# Os06g0696600 – Xyloglucan endotransglucosylase/hydrolase in Oryza sativa

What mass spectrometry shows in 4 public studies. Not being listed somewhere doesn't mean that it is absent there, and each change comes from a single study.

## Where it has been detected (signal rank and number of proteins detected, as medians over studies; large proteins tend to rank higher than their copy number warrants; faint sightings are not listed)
  shoot (Oryza sativa with Rhizoctonia solani)	#1100 of 4300 (1 study)
  shoot	#1300 of 4300 (1 study)
  leaf	#4300 of 7500 (3 studies, 3900 to 5000)

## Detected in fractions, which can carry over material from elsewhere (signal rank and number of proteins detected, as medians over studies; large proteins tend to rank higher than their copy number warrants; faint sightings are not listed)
  shoot, extracellular vesicles	#360 of 3900 (1 study)
  shoot, extracellular vesicles (Oryza sativa with Rhizoctonia solani)	#420 of 3300 (1 study)

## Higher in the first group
  leaves of two-week-old hydroponically grown rice plants | 150 mM NaCl (12 h) vs untreated | 2.3-fold (n=3)